== Vaccinia virus OPG027 Interferon antagonist OPG027 ==

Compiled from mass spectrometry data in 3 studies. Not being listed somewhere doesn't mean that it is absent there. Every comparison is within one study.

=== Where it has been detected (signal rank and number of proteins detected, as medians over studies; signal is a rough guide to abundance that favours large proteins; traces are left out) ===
HFFF-TERT fibroblasts (Homo sapiens with Vaccinia virus) | no. 2100 of 6500 (2 studies, 2000 to 2300)
THP-1 macrophages (Homo sapiens with Vaccinia virus) | no. 3300 of 7200 (1 study)

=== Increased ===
vaccinia virus 4 h vs 18 h mock, in human HFFF-TERT fibroblasts: 6.8-fold (n=3)
vaccinia virus 6 h vs 18 h mock, in human HFFF-TERT fibroblasts: 11-fold (n=3)
vaccinia virus 8 h vs 18 h mock, in human HFFF-TERT fibroblasts: 13-fold (n=3)
vaccinia virus 12 h vs 18 h mock, in human HFFF-TERT fibroblasts: 12-fold (n=3); this study has 3 more such comparisons
MVA infection (2 h) vs mock-infected, in human HFFF-TERT telomerase-immortalised foreskin fibroblasts: 8.7-fold (n=2)
MVA infection (4 h) vs mock-infected, in human HFFF-TERT telomerase-immortalised foreskin fibroblasts: 10-fold (n=2)
MVA infection (8 h) vs mock-infected, in human HFFF-TERT telomerase-immortalised foreskin fibroblasts: 12-fold (n=2)
MVA infection (12 h) vs mock-infected, in human HFFF-TERT telomerase-immortalised foreskin fibroblasts: 14-fold (n=2); this study has 2 more such comparisons
vvDD-IL15 vaccinia virus infection vs mock, in human PANC-1 pancreatic carcinoma cells: 5.7-fold (n=4)
vvDD-IL2 vaccinia virus infection vs mock, in human PANC-1 pancreatic carcinoma cells: 4.3-fold (n=4)
MVA infection (4 h) vs mock-infected (4 h), in PMA-differentiated human THP-1 macrophages: 67-fold (n=2)
MVA infection (12 h) vs mock-infected (12 h), in PMA-differentiated human THP-1 macrophages: 78-fold (n=2)
MVA infection with cytosine arabinoside (12 h) vs mock-infected (12 h), in PMA-differentiated human THP-1 macrophages: 84-fold (n=2)

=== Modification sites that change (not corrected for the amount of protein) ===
S133 phosphorylation (P68600): vvDD-IL2 vaccinia virus infection vs mock, in human PANC-1 pancreatic carcinoma cells: 1.6-fold higher (n=4)